== nuo-1 NADH dehydrogenase [ubiquinone] flavoprotein 1, mitochondrial, Caenorhabditis elegans ==

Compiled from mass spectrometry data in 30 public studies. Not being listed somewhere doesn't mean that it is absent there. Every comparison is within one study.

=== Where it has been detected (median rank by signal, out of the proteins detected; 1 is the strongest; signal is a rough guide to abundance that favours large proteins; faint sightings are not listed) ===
- young adult [rank 360 of 3000 (4 studies, 250 to 840)]
- whole animal [rank 580 of 4300 (5 studies, 370 to 860)]
- whole body [rank 590 of 3300 (8 studies, middle half 490 to 830)]
- whole organism [rank 680 of 4100 (6 studies, 560 to 930)]
- whole body (Caenorhabditis elegans with Salmonella enterica) [rank 220 of 320 (1 study)]
- dauer larva [rank 700 of 3100 (1 study)]
- larva [rank 730 of 3300 (1 study)]
- intestine [rank 620 of 2100 (1 study)]
- L4 larva [rank 560 of 1700 (1 study)]
- whole worm [rank 660 of 1400 (1 study)]
- adult worm [rank 850 of 2100 (1 study)]
- gonad [rank 940 of 2500 (1 study)]

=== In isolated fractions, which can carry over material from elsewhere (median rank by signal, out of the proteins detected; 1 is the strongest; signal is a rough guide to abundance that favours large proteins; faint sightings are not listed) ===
- whole animal, polysomes [rank 340 of 2900 (1 study)]
- whole animal, insoluble fraction [rank 590 of 3900 (1 study)]
- whole-animal lysate, insoluble fraction [rank 570 of 2700 (1 study)]
- whole-animal lysate, soluble fraction [rank 840 of 4000 (1 study)]

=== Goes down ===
- added Sip1 vs no added chaperone, in soluble fraction of lysate from non-synchronized hsp-17 deletion Caenorhabditis elegans heated at 37 °C: 2× (n=4)
- day 5 vs day 1 of adulthood, wild type, in whole adult C. elegans worms: 1.9× (n=4)
- day 15 vs day 1 of adulthood, wild type, in whole adult C. elegans worms: 2.3× (n=4)

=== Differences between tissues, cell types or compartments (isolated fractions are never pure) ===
- gonad vs intestine, single-worm tissue, in Caenorhabditis elegans: 2.3× lower (n=6)
- gonad vs intestine, tissue pooled from five worms, in Caenorhabditis elegans: 2.6× lower (n=4)